Leishmania donovani Calpain-like cysteine peptidase, putative (LDBPK_310410)

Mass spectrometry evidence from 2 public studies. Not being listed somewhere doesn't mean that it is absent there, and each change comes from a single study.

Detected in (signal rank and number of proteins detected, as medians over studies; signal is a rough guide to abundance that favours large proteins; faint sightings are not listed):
• axenic amastigotes | #1100 of 2500 (1 study)
• cultured cells | #1800 of 5800 (2 studies, 1700 to 1800)

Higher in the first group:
• 48 h putrescine starvation vs putrescine-supplemented 0 h [Leishmania donovani ornithine decarboxylase deletion (del-odc) promastigotes]: 1.4× (n=3)